## BT_2828 – Putative lipoprotein in Bacteroides thetaiotaomicron [Q8A3X6]

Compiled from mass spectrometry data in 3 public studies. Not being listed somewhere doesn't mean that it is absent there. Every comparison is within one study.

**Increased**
- Bacteroides thetaiotaomicron VPI-5482 cultures in minimal medium; egg-white protein vs yeast protein as sole carbon source: 2.5x (n=4)
- outer membrane vesicles from cultures of Bacteroides thetaiotaomicron VPI-5482; glucose-6-phosphate dehydrogenase (BT1221) deletion vs wild type: 1.9x (n=5)
- whole cells of Bacteroides thetaiotaomicron VPI-5482; rokA (glucokinase) deletion vs wild type: quantified only in Δglk (n=5)